Equus caballus A0A3Q2HCA2 Interleukin 17D

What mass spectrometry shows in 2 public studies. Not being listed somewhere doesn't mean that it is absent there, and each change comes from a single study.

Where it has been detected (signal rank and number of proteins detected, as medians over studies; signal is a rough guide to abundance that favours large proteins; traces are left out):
articular cartilage	rank 400 of 3000 (1 study)
deep digital flexor tendon	rank 1100 of 3900 (1 study)
superficial digital flexor tendon	rank 1700 of 4600 (1 study)
common digital extensor tendon	rank 2000 of 3800 (1 study)

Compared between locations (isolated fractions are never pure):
deep digital flexor tendon vs common digital extensor tendon, in Equus caballus: 2.4-fold higher (n=19)